== Plasmodium falciparum PF3D7_1465600, Plasmepsin 8 ==

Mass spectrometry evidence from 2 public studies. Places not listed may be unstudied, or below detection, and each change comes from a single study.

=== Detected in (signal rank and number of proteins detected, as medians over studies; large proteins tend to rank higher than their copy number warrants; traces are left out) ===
gametocytes; no. 160 of 4700 (1 study)
stage V gametocytes; no. 950 of 2300 (1 study)
cultured cells; no. 2000 of 4200 (1 study)

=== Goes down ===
Plasmodium falciparum parasites in cultured human red blood cells, whole cell lysate; GID2 knockout vs wild type: 3.2-fold (n=5)
Plasmodium falciparum gametocytes in cultured human red blood cells; GD1 knockout vs wild type, day 3: 2-fold (n=5)
Plasmodium falciparum gametocytes in cultured human red blood cells; GD1 knockout vs wild type, day 5: 6.2-fold (n=5)
Plasmodium falciparum IGP2 gametocytes in cultured human red blood cells; DPL deletion vs wild type, day 6: 7.5-fold (n=4)
Plasmodium falciparum IGP2 gametocytes in cultured human red blood cells; DPL deletion vs wild type, day 9: 9.1-fold (n=4)
Plasmodium falciparum IGP2 gametocytes in cultured human red blood cells; DPL deletion vs wild type, day 12: 11-fold (n=4)